## Saccharomyces cerevisiae SNU13 (13 kDa ribonucleoprotein-associated protein)

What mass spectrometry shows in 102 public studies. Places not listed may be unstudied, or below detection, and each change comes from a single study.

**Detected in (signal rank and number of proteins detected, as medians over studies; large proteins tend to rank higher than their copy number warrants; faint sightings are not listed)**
cultured cells; #460 of 3000 (84 studies, middle half 320 to 670)
meiotic cells; #500 of 2600 (1 study)
colonies; #570 of 2500 (1 study)

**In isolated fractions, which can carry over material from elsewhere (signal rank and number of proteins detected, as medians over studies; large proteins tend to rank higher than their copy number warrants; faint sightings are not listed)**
cultured cells, 24,000 g pellet; #120 of 3400 (1 study)
cultured cells, 12,000 g pellet; #120 of 3600 (1 study)
cultured cells, 6,000 g pellet; #140 of 4000 (1 study)
cultured cells, 78,000 g pellet; #130 of 2800 (1 study)
cultured cells, soluble fraction; #150 of 2700 (2 studies, 100 to 190)
cultured cells, 1,000 g pellet; #200 of 3900 (1 study)
cultured cells, 3,000 g pellet; #270 of 3900 (1 study)
cultured cells, mitochondria; #260 of 3500 (2 studies, 110 to 410)
cultured cells, nucleus; #300 of 3400 (2 studies, 190 to 420)
cultured cells, size-exclusion fraction 6 (high molecular weight); #130 of 580 (1 study)
cultured cells, size-exclusion fraction 5 (high molecular weight); #140 of 610 (1 study)
cultured cells, cytosol; #330 of 2600 (1 study)
cultured cells, insoluble fraction; #440 of 3000 (2 studies, 120 to 750)
cultured cells, vacuoles; #470 of 2100 (1 study)
cultured cells, crude membranes; #620 of 3500 (1 study)
cultured cells, ER membranes, Rtn1 immunoisolation; #450 of 1600 (1 study)
cultured cells, chromatin; #750 of 4300 (2 studies, 210 to 1300)

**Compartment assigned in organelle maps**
nucleus; yeast cells

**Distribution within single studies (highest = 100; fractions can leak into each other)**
fractions of cultured cells: ER membranes, Rtn1 immunoisolation 100, crude membranes 51, whole 36, carbonate-washed membranes 8
fractions of cultured cells: 100 kDa filter retentate 100, 30 kDa filter retentate 34, 50 kDa filter retentate 20
fractions of cultured cells: 24,000 g pellet 100, 78,000 g pellet 97, 12,000 g pellet 75, 6,000 g pellet 58, down to cytosol 23

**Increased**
Saccharomyces cerevisiae chemostat cultures at dilution rate 0.2 per hour | nitrogen limitation (C/N 50) vs carbon limitation | 1.8-fold (n=2)
Saccharomyces cerevisiae cells | 2 h recovery vs YPE growth, wild type | 2-fold (n=3)
Saccharomyces cerevisiae W303-derived yeast cells | atg13 deletion vs wild type, both under nitrogen starvation | 1.5-fold (n=3)

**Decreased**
wild-type Saccharomyces cerevisiae cells grown in SCD medium | tunicamycin (4 h) vs untreated | 1.9-fold (n=4)
wild-type Saccharomyces cerevisiae cells grown in SCD medium | tunicamycin (4 h) vs untreated, in rpn4 deletion cells | 1.7-fold (n=4)
chromatin fraction of alpha-factor G1-arrested Saccharomyces cerevisiae cells | Zeocin vs untreated, in wild-type cells | 2.3-fold (n=3)
Saccharomyces cerevisiae cells | 42 °C for 60 min vs 25 °C, wild type | 1.8-fold (n=3)
Saccharomyces cerevisiae cells | 42 °C for 60 min vs 25 °C, Hsf1-depleted Msn2/4-deleted cells | 1.7-fold (n=3)
Saccharomyces cerevisiae cells | 37 °C for 60 min vs 25 °C, Hsf1-depleted Msn2/4-deleted cells | 1.8-fold (n=3)
Saccharomyces cerevisiae anchor-away strain cells | 42 °C for 30 min vs 25 °C, Hsf1-depleted Msn2/4-deleted cells | 1.7-fold (n=3)
clarified lysate of Saccharomyces cerevisiae BY4742 cells from log-phase culture | desiccated and rehydrated soluble fraction vs total lysate | 1.8-fold (n=3)
Saccharomyces cerevisiae cells | ethanol vs glucose as carbon source, wild type | 1.5-fold (n=4)
mitochondria isolated from Saccharomyces cerevisiae YPH499 cells | 37 °C vs 23 °C in wild type | 1.6-fold (n=4)

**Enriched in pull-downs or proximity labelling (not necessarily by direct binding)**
anti-GFP pull-downs from rapamycin-treated Saccharomyces cerevisiae cells | eGFP-Atg8 pull-down (wild-type Ede1) vs untagged control | 2-fold (n=4)
anti-GFP pull-downs from rapamycin-treated Saccharomyces cerevisiae cells | eGFP-Atg8 pull-down (Ede1 AIM mutant) vs untagged control | 2.7-fold (n=4)
TAP-tag purifications from Saccharomyces cerevisiae cells vs total protein extract of Saccharomyces cerevisiae cells | Dhh1-TAP pull-down vs total extract | 34-fold (n=3)
Xrn1-TAP affinity purifications from Saccharomyces cerevisiae (BY4741 background) vs total cell extracts of Saccharomyces cerevisiae Xrn1-TAP strain (BY4741 background) | Xrn1-TAP eluate vs total cell extract, post-diauxic shift | 3.6-fold (n=3)
TAP pull-downs from Saccharomyces cerevisiae BY4741 cells grown in YPD | Prp43-TAP pull-down vs untagged control pull-down | 8.1-fold (n=4)
anti-GFP pull-downs from Saccharomyces cerevisiae cells expressing GFP, induced with galactose for 5 h | GFP-Mrp17 pull-down vs GFP alone | 4.2-fold (n=4)